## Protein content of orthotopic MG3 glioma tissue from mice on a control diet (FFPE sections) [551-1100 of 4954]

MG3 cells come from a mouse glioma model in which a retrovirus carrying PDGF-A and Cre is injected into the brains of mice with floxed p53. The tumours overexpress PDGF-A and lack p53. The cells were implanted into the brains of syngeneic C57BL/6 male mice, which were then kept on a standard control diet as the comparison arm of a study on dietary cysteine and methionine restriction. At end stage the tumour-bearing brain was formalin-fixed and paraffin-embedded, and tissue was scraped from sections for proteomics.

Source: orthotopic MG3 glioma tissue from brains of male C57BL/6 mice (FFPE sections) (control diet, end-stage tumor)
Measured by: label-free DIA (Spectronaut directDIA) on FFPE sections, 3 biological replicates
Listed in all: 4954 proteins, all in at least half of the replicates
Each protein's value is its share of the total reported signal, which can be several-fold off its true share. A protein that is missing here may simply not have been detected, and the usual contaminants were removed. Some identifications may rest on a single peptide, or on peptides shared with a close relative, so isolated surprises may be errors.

| gene | protein id | share (%) |
| --- | --- | --- |
| Umps | P13439 | 0.035 |
| Acox1 | Q9R0H0 | 0.034 |
| Irgm1 | Q60766 | 0.034 |
| Vat1 | Q62465 | 0.034 |
| Hmgb1 | P63158 | 0.034 |
| Rpl18a | P62717 | 0.034 |
| Psmc5 | P62196 | 0.034 |
| Hnrnpul2 | Q00PI9 | 0.034 |
| Tln1 | P26039 | 0.034 |
| Pygm | Q9WUB3 | 0.034 |
| Ywhab | Q9CQV8 | 0.034 |
| Kif1a | P33173 | 0.034 |
| Col11a2 | Q64739 | 0.034 |
| Fh | P97807 | 0.034 |
| Arpc3 | Q9JM76 | 0.034 |
| Ndufa4 | Q62425 | 0.033 |
| Camk2b | P28652 | 0.033 |
| Oat | P29758 | 0.033 |
| Vapb | Q9QY76 | 0.033 |
| Raly | Q64012 | 0.033 |
| Slc6a11 | P31650 | 0.033 |
| Cnp | P16330 | 0.033 |
| Vapa | Q9WV55 | 0.033 |
| Slc4a1 | P04919 | 0.033 |
| Brk1 | Q91VR8 | 0.033 |
| Eprs1 | Q8CGC7 | 0.033 |
| Ncdn | Q9Z0E0 | 0.033 |
| Prps1 | Q9D7G0 | 0.033 |
| Plgrkt | Q9D3P8 | 0.033 |
| Ftl1 | P29391 | 0.033 |
| Paics | Q9DCL9 | 0.033 |
| Gsta3 | P30115 | 0.033 |
| Cadm2 | Q8BLQ9 | 0.033 |
| Hsd17b4 | P51660 | 0.033 |
| Acot7 | Q91V12 | 0.033 |
| Snx3 | O70492 | 0.033 |
| Pmpcb | Q9CXT8 | 0.033 |
| Snrpa1 | P57784 | 0.033 |
| Pafah1b2 | Q61206 | 0.032 |
| Ncald | Q91X97 | 0.032 |
| Plp1 | P60202 | 0.032 |
| U2af2 | P26369 | 0.032 |
| Septin8 | Q8CHH9 | 0.032 |
| Pdhb | Q9D051 | 0.032 |
| Ppme1 | Q8BVQ5 | 0.032 |
| Ndufb6 | Q3UIU2 | 0.032 |
| Eif3g | Q9Z1D1 | 0.032 |
| Cse1l | Q9ERK4 | 0.032 |
| Gng12 | Q9DAS9 | 0.032 |
| Sucla2 | Q9Z2I9 | 0.032 |
| Gpx1 | P11352 | 0.031 |
| Rpl10 | Q6ZWV3 | 0.031 |
| Sdhb | Q9CQA3 | 0.031 |
| Prdx4 | O08807 | 0.031 |
| Ruvbl2 | Q9WTM5 | 0.031 |
| Dhx15 | O35286 | 0.031 |
| Rps23 | P62267 | 0.031 |
| Anp32a | O35381 | 0.031 |
| Psmb3 | Q9R1P1 | 0.031 |
| Gfpt2 | Q9Z2Z9 | 0.031 |
| Gnai2 | P08752 | 0.031 |
| Btf3l4 | Q9CQH7 | 0.031 |
| Eif3i | Q9QZD9 | 0.031 |
| Casr | Q9QY96 | 0.031 |
| Ewsr1 | Q61545 | 0.031 |
| Idh2 | P54071 | 0.031 |
| Eif3b | Q8JZQ9 | 0.031 |
| Farsb | Q9WUA2 | 0.031 |
| Tubb4a | Q9D6F9 | 0.031 |
| Hp1bp3 | Q3TEA8 | 0.031 |
| Gtf2i | Q9ESZ8 | 0.031 |
| Atp6v0d1 | P51863 | 0.031 |
| Erh | P84089 | 0.031 |
| Eif4a3 | Q91VC3 | 0.031 |
| Nme1 | P15532 | 0.031 |
| Cryl1 | Q99KP3 | 0.03 |
| Cat | P24270 | 0.03 |
| Sf3b3 | Q921M3 | 0.03 |
| Psmd3 | P14685 | 0.03 |
| Aldh6a1 | Q9EQ20 | 0.03 |
| Tubb3 | Q9ERD7 | 0.03 |
| Psmc4 | P54775 | 0.03 |
| Slc25a12 | Q8BH59 | 0.03 |
| Immt | Q8CAQ8 | 0.03 |
| Nudt21 | Q9CQF3 | 0.03 |
| Pgls | Q9CQ60 | 0.03 |
| Ppp2r1a | Q76MZ3 | 0.03 |
| Pllp | Q9DCU2 | 0.03 |
| Ak1 | Q9R0Y5 | 0.03 |
| Papss2 | O88428 | 0.03 |
| Tapbp | Q9R233 | 0.03 |
| Epb41l3 | Q9WV92 | 0.03 |
| Cand1 | Q6ZQ38 | 0.03 |
| Bin1 | O08539 | 0.03 |
| Rab3a | P63011 | 0.029 |
| Tra2b | P62996 | 0.029 |
| Myh10 | Q61879 | 0.029 |
| Gars1 | Q9CZD3 | 0.029 |
| Aldh18a1 | Q9Z110 | 0.029 |
| Ptbp1 | P17225 | 0.029 |
| Pabpn1 | Q8CCS6 | 0.029 |
| Rab5c | P35278 | 0.029 |
| Rpl32 | P62911 | 0.029 |
| Atp5f1d | Q9D3D9 | 0.029 |
| Msn | P26041 | 0.029 |
| Gna11 | P21278 | 0.029 |
| G3bp2 | P97379 | 0.029 |
| Rps6 | P62754 | 0.029 |
| Dnm1l | Q8K1M6 | 0.029 |
| Ptges3 | Q9R0Q7 | 0.029 |
| Cct5 | P80316 | 0.029 |
| Snrnp70 | Q62376 | 0.029 |
| Abat | P61922 | 0.029 |
| Lman2 | Q9DBH5 | 0.029 |
| Acp1 | Q9D358 | 0.029 |
| Adh5 | P28474 | 0.029 |
| Uqcrh | P99028 | 0.029 |
| Atp6v0c | P63082 | 0.029 |
| Gstm5 | P48774 | 0.029 |
| Amph | Q7TQF7 | 0.028 |
| Mars1 | Q68FL6 | 0.028 |
| Atp5me | Q06185 | 0.028 |
| Ddah1 | Q9CWS0 | 0.028 |
| Rcn1 | Q05186 | 0.028 |
| Ndufv1 | Q91YT0 | 0.028 |
| Actn4 | P57780 | 0.028 |
| Eef1a2 | P62631 | 0.028 |
| Gpd1l | Q3ULJ0 | 0.028 |
| Ilf3 | Q9Z1X4 | 0.028 |
| Ctss | O70370 | 0.028 |
| Vcan | Q62059 | 0.028 |
| Atp1b2 | P14231 | 0.028 |
| Hexb | P20060 | 0.028 |
| H2-Ab1 | P14483 | 0.028 |
| Cad | B2RQC6 | 0.028 |
| Col1a2 | Q01149 | 0.028 |
| Fkbp9 | Q9Z247 | 0.028 |
| Clta | O08585 | 0.028 |
| Kars1 | Q99MN1 | 0.028 |
| Cycs | P62897 | 0.028 |
| Gda | Q9R111 | 0.028 |
| Psmb6 | Q60692 | 0.028 |
| Fubp1 | Q91WJ8 | 0.028 |
| Rpl36a | P83882 | 0.028 |
| Tenm2 | Q9WTS5 | 0.028 |
| Sec11a | Q9R0P6 | 0.028 |
| Syn3 | Q8JZP2 | 0.027 |
| Auh | Q9JLZ3 | 0.027 |
| Stt3b | Q3TDQ1 | 0.027 |
| Dbr1 | Q923B1 | 0.027 |
| Lsamp | Q8BLK3 | 0.027 |
| Nedd8 | P29595 | 0.027 |
| Fgg | Q8VCM7 | 0.027 |
| Ckap4 | Q8BMK4 | 0.027 |
| Bsg | P18572 | 0.027 |
| Ntm | Q99PJ0 | 0.027 |
| Arcn1 | Q5XJY5 | 0.027 |
| Psmd14 | O35593 | 0.027 |
| Snrpd1 | P62315 | 0.027 |
| Ndufv2 | Q9D6J6 | 0.027 |
| Tgfb1i1 | Q62219 | 0.027 |
| Psmd12 | Q9D8W5 | 0.027 |
| Lonp1 | Q8CGK3 | 0.027 |
| Acat1 | Q8QZT1 | 0.027 |
| Tars1 | Q9D0R2 | 0.027 |
| Eif3d | O70194 | 0.027 |
| Srsf9 | Q9D0B0 | 0.027 |
| Epb41l2 | O70318 | 0.027 |
| Ap2b1 | Q9DBG3 | 0.027 |
| Anp32e | P97822 | 0.027 |
| Pfn2 | Q9JJV2 | 0.027 |
| Coro1b | Q9WUM3 | 0.027 |
| Rars1 | Q9D0I9 | 0.027 |
| Abca6 | Q8K441 | 0.027 |
| Fv4 | P11370 | 0.027 |
| Cacybp | Q9CXW3 | 0.026 |
| Ppp2ca | P63330 | 0.026 |
| Me1 | P06801 | 0.026 |
| Bdh1 | Q80XN0 | 0.026 |
| Eif3f | Q9DCH4 | 0.026 |
| Rpl29 | P47915 | 0.026 |
| Lman1 | Q9D0F3 | 0.026 |
| Chmp4b | Q9D8B3 | 0.026 |
| Ptprz1 | B9EKR1 | 0.026 |
| Purb | O35295 | 0.026 |
| Erp29 | P57759 | 0.026 |
| Sirt2 | Q8VDQ8 | 0.026 |
| Pc | Q05920 | 0.026 |
| Mat2a | Q3THS6 | 0.026 |
| Rad23b | P54728 | 0.026 |
| Fbl | P35550 | 0.026 |
| Ddah2 | Q99LD8 | 0.026 |
| Ruvbl1 | P60122 | 0.026 |
| Gnb1 | P62874 | 0.026 |
| Krt18 | P05784 | 0.026 |
| Adrm1 | Q9JKV1 | 0.026 |
| Mal2 | Q8BI08 | 0.026 |
| Adh1 | P00329 | 0.026 |
| Pdlim5 | Q8CI51 | 0.026 |
| Glo1 | Q9CPU0 | 0.025 |
| Ptbp3 | Q8BHD7 | 0.025 |
| Ctsd | P18242 | 0.025 |
| Npepps | Q11011 | 0.025 |
| Mtch2 | Q791V5 | 0.025 |
| Uqcrb | Q9D855 | 0.025 |
| Itpr2 | Q9Z329 | 0.025 |
| Ndufs8 | Q8K3J1 | 0.025 |
| Txnrd1 | Q9JMH6 | 0.025 |
| Ide | Q9JHR7 | 0.025 |
| Arpc2 | Q9CVB6 | 0.025 |
| Otub1 | Q7TQI3 | 0.025 |
| Rpl5 | P47962 | 0.025 |
| Acat2 | Q8CAY6 | 0.025 |
| Psma2 | P49722 | 0.025 |
| Plec | Q9QXS1 | 0.025 |
| Mlec | Q6ZQI3 | 0.025 |
| Apex1 | P28352 | 0.025 |
| Atp5pb | Q9CQQ7 | 0.025 |
| Copb1 | Q9JIF7 | 0.025 |
| Tpt1 | P63028 | 0.025 |
| Il1rap | Q61730 | 0.025 |
| Sar1b | Q9CQC9 | 0.025 |
| Dcps | Q9DAR7 | 0.025 |
| Rnh1 | Q91VI7 | 0.025 |
| Banf1 | O54962 | 0.025 |
| Pgp | Q8CHP8 | 0.025 |
| Usp14 | Q9JMA1 | 0.025 |
| Safb | D3YXK2 | 0.025 |
| Nherf1 | P70441 | 0.025 |
| Nampt | Q99KQ4 | 0.024 |
| Uqcrq | Q9CQ69 | 0.024 |
| Ndufb10 | Q9DCS9 | 0.024 |
| Cnpy2 | Q9QXT0 | 0.024 |
| Atp6v1h | Q8BVE3 | 0.024 |
| Gclm | O09172 | 0.024 |
| Dync1li2 | Q6PDL0 | 0.024 |
| Chchd3 | Q9CRB9 | 0.024 |
| Anxa2 | P07356 | 0.024 |
| Icam5 | Q60625 | 0.024 |
| Cyfip1 | Q7TMB8 | 0.024 |
| Aldob | Q91Y97 | 0.024 |
| Psmd13 | Q9WVJ2 | 0.024 |
| Sfxn3 | Q91V61 | 0.024 |
| Stx1b | P61264 | 0.024 |
| Ugp2 | Q91ZJ5 | 0.024 |
| Phpt1 | Q9DAK9 | 0.024 |
| Arsb | P50429 | 0.024 |
| Ndufa9 | Q9DC69 | 0.024 |
| Acaa1b | Q8VCH0 | 0.024 |
| Pik3r1 | P26450 | 0.024 |
| Hars1 | Q61035 | 0.024 |
| Rps27 | Q6ZWU9 | 0.024 |
| Ehd3 | Q9QXY6 | 0.024 |
| Fkbp4 | P30416 | 0.024 |
| Ube2k | P61087 | 0.024 |
| Hdlbp | Q8VDJ3 | 0.024 |
| Prkar1a | Q9DBC7 | 0.024 |
| Mapre1 | Q61166 | 0.024 |
| Pafah1b3 | Q61205 | 0.024 |
| Prpf19 | Q99KP6 | 0.024 |
| Tmod2 | Q9JKK7 | 0.024 |
| Pygb | Q8CI94 | 0.024 |
| Add1 | Q9QYC0 | 0.024 |
| Syne1 | Q6ZWR6 | 0.024 |
| Mtarc2 | Q922Q1 | 0.023 |
| Anp32b | Q9EST5 | 0.023 |
| Serpine2 | Q07235 | 0.023 |
| Lasp1 | Q61792 | 0.023 |
| Itgb1 | P09055 | 0.023 |
| Wasf1 | Q8R5H6 | 0.023 |
| Rrbp1 | Q99PL5 | 0.023 |
| Septin3 | Q9Z1S5 | 0.023 |
| Lamp2 | P17047 | 0.023 |
| Atp6v1d | P57746 | 0.023 |
| Puf60 | Q3UEB3 | 0.023 |
| Yars1 | Q91WQ3 | 0.023 |
| Psmb8 | P28063 | 0.023 |
| Marcksl1 | P28667 | 0.023 |
| Igsf10 | Q3V1M1 | 0.023 |
| Gpd1 | P13707 | 0.023 |
| Lypla2 | Q9WTL7 | 0.023 |
| Kif21a | Q9QXL2 | 0.023 |
| Dpysl5 | Q9EQF6 | 0.023 |
| Gpsm1 | Q6IR34 | 0.023 |
| Hnrnph2 | P70333 | 0.023 |
| Rps27l | Q6ZWY3 | 0.023 |
| Rufy2 | Q8R4C2 | 0.022 |
| Rab18 | P35293 | 0.022 |
| Gnas | P63094 | 0.022 |
| Ndufa6 | Q9CQZ5 | 0.022 |
| Ddx6 | P54823 | 0.022 |
| Nfasc | Q810U3 | 0.022 |
| Etf1 | Q8BWY3 | 0.022 |
| Map4 | P27546 | 0.022 |
| Cap1 | P40124 | 0.022 |
| Txnl1 | Q8CDN6 | 0.022 |
| Acaa1a | Q921H8 | 0.022 |
| Pnp | P23492 | 0.022 |
| Nars1 | Q8BP47 | 0.022 |
| Psma6 | Q9QUM9 | 0.022 |
| Asah1 | Q9WV54 | 0.022 |
| Necap1 | Q9CR95 | 0.022 |
| Tbcd | Q8BYA0 | 0.022 |
| Hsd17b11 | Q9EQ06 | 0.022 |
| Sf3a3 | Q9D554 | 0.022 |
| Map1a | Q9QYR6 | 0.022 |
| Pimreg | Q8BFY7 | 0.022 |
| Rps15 | P62843 | 0.022 |
| Pspc1 | Q8R326 | 0.022 |
| Ufc1 | Q9CR09 | 0.022 |
| Pld3 | O35405 | 0.022 |
| Iqgap1 | Q9JKF1 | 0.022 |
| Hadha | Q8BMS1 | 0.022 |
| Nrgn | P60761 | 0.022 |
| Tf | Q921I1 | 0.022 |
| Sec61b | Q9CQS8 | 0.022 |
| Dnaaf11 | O88978 | 0.022 |
| Scrn1 | Q9CZC8 | 0.022 |
| Snrpa | Q62189 | 0.022 |
| Skp1 | Q9WTX5 | 0.022 |
| Grhpr | Q91Z53 | 0.022 |
| Slc7a5 | Q9Z127 | 0.021 |
| Ddx21 | Q9JIK5 | 0.021 |
| Nudc | O35685 | 0.021 |
| Snx5 | Q9D8U8 | 0.021 |
| Vars1 | Q9Z1Q9 | 0.021 |
| Erp44 | Q9D1Q6 | 0.021 |
| Flnb | Q80X90 | 0.021 |
| Atp1b3 | P97370 | 0.021 |
| Eif4g1 | Q6NZJ6 | 0.021 |
| Syp | Q62277 | 0.021 |
| Tpd52l2 | Q9CYZ2 | 0.021 |
| Slc1a2 | P43006 | 0.021 |
| Atp2b2 | Q9R0K7 | 0.021 |
| Pacsin1 | Q61644 | 0.021 |
| Sec22b | O08547 | 0.021 |
| Septin11 | Q8C1B7 | 0.021 |
| Vwa5a | Q99KC8 | 0.021 |
| Cyrib | Q921M7 | 0.021 |
| Ak3 | Q9WTP7 | 0.021 |
| Snrpd2 | P62317 | 0.021 |
| Papss1 | Q60967 | 0.021 |
| Cox5b | P19536 | 0.021 |
| Rab10 | P61027 | 0.021 |
| Rpl21 | O09167 | 0.021 |
| Mtatp8 | P03930 | 0.021 |
| Ank2 | Q8C8R3 | 0.021 |
| Capzb | P47757 | 0.021 |
| Pcp4 | P63054 | 0.021 |
| Blvrb | Q923D2 | 0.021 |
| Txndc5 | Q91W90 | 0.021 |
| Qdpr | Q8BVI4 | 0.021 |
| Arl3 | Q9WUL7 | 0.021 |
| Nap1l1 | P28656 | 0.021 |
| Aimp1 | P31230 | 0.021 |
| Iigp1 | Q9QZ85 | 0.021 |
| Cstb | Q62426 | 0.021 |
| Sap18 | O55128 | 0.021 |
| Psmd2 | Q8VDM4 | 0.021 |
| Map6 | Q7TSJ2 | 0.021 |
| Prdx5 | P99029 | 0.021 |
| Dbnl | Q62418 | 0.021 |
| Rbm3 | O89086 | 0.021 |
| Fkbp2 | P45878 | 0.02 |
| Snu13 | Q9D0T1 | 0.02 |
| Nans | Q99J77 | 0.02 |
| Alg10b | Q3UGP8 | 0.02 |
| Rps24 | P62849 | 0.02 |
| Hsd17b12 | O70503 | 0.02 |
| Add2 | Q9QYB8 | 0.02 |
| C1qbp | O35658 | 0.02 |
| Top2b | Q64511 | 0.02 |
| Psmd6 | Q99JI4 | 0.02 |
| Lcp1 | Q61233 | 0.02 |
| Eif4a2 | P10630 | 0.02 |
| Atp6v1c1 | Q9Z1G3 | 0.02 |
| Bub3 | Q9WVA3 | 0.02 |
| Sri | Q6P069 | 0.02 |
| Ybx3 | Q9JKB3 | 0.02 |
| Eif1 | P48024 | 0.02 |
| Ppp2r2a | Q6P1F6 | 0.02 |
| Lrpap1 | P55302 | 0.02 |
| Cyfip2 | Q5SQX6 | 0.02 |
| Srsf6 | Q3TWW8 | 0.02 |
| Pgm1 | Q9D0F9 | 0.02 |
| Fbxo2 | Q80UW2 | 0.02 |
| Mog | Q61885 | 0.02 |
| Gmps | Q3THK7 | 0.02 |
| Cbr3 | Q8K354 | 0.02 |
| Mcm3 | P25206 | 0.02 |
| Ppp3r1 | Q63810 | 0.02 |
| Hpcal4 | Q8BGZ1 | 0.02 |
| U2af1 | Q9D883 | 0.02 |
| Hras | Q61411 | 0.02 |
| Lgals3bp | Q07797 | 0.02 |
| Ubap2l | Q80X50 | 0.02 |
| Dbn1 | Q9QXS6 | 0.02 |
| Aldh5a1 | Q8BWF0 | 0.02 |
| Ppp1r7 | Q3UM45 | 0.02 |
| Nipsnap1 | O55125 | 0.02 |
| Ssb | P32067 | 0.02 |
| Hmgcs2 | P54869 | 0.02 |
| Fah | P35505 | 0.02 |
| Mbnl2 | Q8C181 | 0.02 |
| Kif2a | P28740 | 0.02 |
| Eif3l | Q8QZY1 | 0.02 |
| Tma7 | Q8K003 | 0.02 |
| Cmas | Q99KK2 | 0.02 |
| Hmgb2 | P30681 | 0.019 |
| Napg | Q9CWZ7 | 0.019 |
| Grb2 | Q60631 | 0.019 |
| Rala | P63321 | 0.019 |
| Cenpv | Q9CXS4 | 0.019 |
| Vcl | Q64727 | 0.019 |
| Cth | Q8VCN5 | 0.019 |
| Lta4h | P24527 | 0.019 |
| Eif3c | Q8R1B4 | 0.019 |
| Acly | Q91V92 | 0.019 |
| Gatd3 | Q9D172 | 0.019 |
| Rbm39 | Q8VH51 | 0.019 |
| Tnpo1 | Q8BFY9 | 0.019 |
| Ndufs4 | Q9CXZ1 | 0.019 |
| Samm50 | Q8BGH2 | 0.019 |
| Acan | Q61282 | 0.019 |
| Ctsz | Q9WUU7 | 0.019 |
| Ly6h | Q9WUC3 | 0.019 |
| Rbmx | Q9WV02 | 0.019 |
| Kctd12 | Q6WVG3 | 0.019 |
| Ndufb5 | Q9CQH3 | 0.019 |
| Cplx2 | P84086 | 0.019 |
| Snx12 | O70493 | 0.019 |
| S100a6 | P14069 | 0.019 |
| Capza1 | P47753 | 0.019 |
| Chadl | E9Q7T7 | 0.019 |
| Ap2a1 | P17426 | 0.019 |
| M6pr | P24668 | 0.019 |
| Arf2 | Q8BSL7 | 0.019 |
| Atp2b1 | G5E829 | 0.019 |
| Acin1 | Q9JIX8 | 0.019 |
| Kpnb1 | P70168 | 0.019 |
| Map2k1 | P31938 | 0.019 |
| Bag6 | Q9Z1R2 | 0.019 |
| Ipo5 | Q8BKC5 | 0.019 |
| Myh14 | Q6URW6 | 0.019 |
| Ahsa1 | Q8BK64 | 0.019 |
| Cdv3 | Q4VAA2 | 0.019 |
| Gmfb | Q9CQI3 | 0.019 |
| Actr1b | Q8R5C5 | 0.019 |
| Ap1g1 | P22892 | 0.019 |
| Bpnt2 | Q80V26 | 0.019 |
| Epdr1 | Q99M71 | 0.019 |
| Pcnp | Q6P8I4 | 0.019 |
| Gspt1 | Q8R050 | 0.019 |
| Rcc2 | Q8BK67 | 0.019 |
| Arhgap1 | Q5FWK3 | 0.019 |
| Jmjd7 | P0C872 | 0.019 |
| Srrt | Q99MR6 | 0.019 |
| Elob | P62869 | 0.018 |
| Fabp1 | P12710 | 0.018 |
| Mink1 | Q9JM52 | 0.018 |
| Gsta4 | P24472 | 0.018 |
| Slc38a3 | Q9DCP2 | 0.018 |
| Psmd5 | Q8BJY1 | 0.018 |
| Pdxk | Q8K183 | 0.018 |
| Glod4 | Q9CPV4 | 0.018 |
| Ccny | Q8BGU5 | 0.018 |
| Pfdn2 | O70591 | 0.018 |
| Stx1a | O35526 | 0.018 |
| Hspa4l | P48722 | 0.018 |
| Dnpep | Q9Z2W0 | 0.018 |
| Gng2 | P63213 | 0.018 |
| Csrp1 | P97315 | 0.018 |
| Rangap1 | P46061 | 0.018 |
| Aldh9a1 | Q9JLJ2 | 0.018 |
| Cnn3 | Q9DAW9 | 0.018 |
| Vps26b | Q8C0E2 | 0.018 |
| Apoa1 | Q00623 | 0.018 |
| Ube2l3 | P68037 | 0.018 |
| Srsf5 | O35326 | 0.018 |
| Lars1 | Q8BMJ2 | 0.018 |
| Fkbp3 | Q62446 | 0.018 |
| Pals2 | Q9JLB0 | 0.018 |
| Psmb4 | P99026 | 0.018 |
| Api5 | O35841 | 0.018 |
| Coro1c | Q9WUM4 | 0.018 |
| Arpc1a | Q9R0Q6 | 0.018 |
| Sv2a | Q9JIS5 | 0.018 |
| Rab21 | P35282 | 0.018 |
| Rbp1 | Q00915 | 0.018 |
| Huwe1 | Q7TMY8 | 0.018 |
| Psmb10 | O35955 | 0.018 |
| Sncb | Q91ZZ3 | 0.018 |
| Tmem109 | Q3UBX0 | 0.018 |
| Cpq | Q9WVJ3 | 0.018 |
| Uso1 | Q9Z1Z0 | 0.018 |
| Metap2 | O08663 | 0.018 |
| Aldh1l1 | Q8R0Y6 | 0.018 |
| Sf3b1 | Q99NB9 | 0.018 |
| Clic4 | Q9QYB1 | 0.018 |
| Trappc3 | O55013 | 0.018 |
| Ubxn1 | Q922Y1 | 0.017 |
| Bcas1 | Q80YN3 | 0.017 |
| Nefm | P08553 | 0.017 |
| Atp6v1f | Q9D1K2 | 0.017 |
| Eif2s2 | Q99L45 | 0.017 |
| Hsph1 | Q61699 | 0.017 |
| Pfas | Q5SUR0 | 0.017 |
| Hmgn2 | P09602 | 0.017 |
| Atp5mg | Q9CPQ8 | 0.017 |
| Selenbp2 | Q63836 | 0.017 |
| Psip1 | Q99JF8 | 0.017 |
| Cmpk2 | Q3U5Q7 | 0.017 |
| Dnajc8 | Q6NZB0 | 0.017 |
| Khdrbs1 | Q60749 | 0.017 |
| Ndufv3 | Q8BK30 | 0.017 |
| Mcam | Q8R2Y2 | 0.017 |
| Hip1r | Q9JKY5 | 0.017 |
| Atad1 | Q9D5T0 | 0.017 |
| Rexo2 | Q9D8S4 | 0.017 |
| Snrpe | P62305 | 0.017 |
| Cd9 | P40240 | 0.017 |
| Mesd | Q9ERE7 | 0.017 |
| Cdh13 | Q9WTR5 | 0.017 |
| S100b | P50114 | 0.017 |
| Aldh7a1 | Q9DBF1 | 0.017 |
| Cbx3 | P23198 | 0.017 |
| Ptbp2 | Q91Z31 | 0.017 |
| Colgalt1 | Q8K297 | 0.017 |
| Gstm7 | Q80W21 | 0.017 |
| Gabarapl2 | P60521 | 0.017 |
| Sbds | P70122 | 0.017 |
| Scg2 | Q03517 | 0.017 |
| Gbp3 | Q61107 | 0.017 |
| Padi2 | Q08642 | 0.017 |
| Prmt5 | Q8CIG8 | 0.017 |
| Top2a | Q01320 | 0.017 |
| Stx12 | Q9ER00 | 0.017 |
| Hprt1 | P00493 | 0.017 |
| Psmd1 | Q3TXS7 | 0.017 |
| Ube2m | P61082 | 0.017 |
| Aqp1 | Q02013 | 0.017 |
| Tceal5 | Q8CCT4 | 0.017 |
| Arl8a | Q8VEH3 | 0.017 |
| Gpd2 | Q64521 | 0.017 |
| Rtn1 | Q8K0T0 | 0.017 |
| Mtdh | Q80WJ7 | 0.017 |
| Ppp3cb | P48453 | 0.017 |
| Pck2 | Q8BH04 | 0.017 |
| Cst3 | P21460 | 0.017 |
| Nop56 | Q9D6Z1 | 0.017 |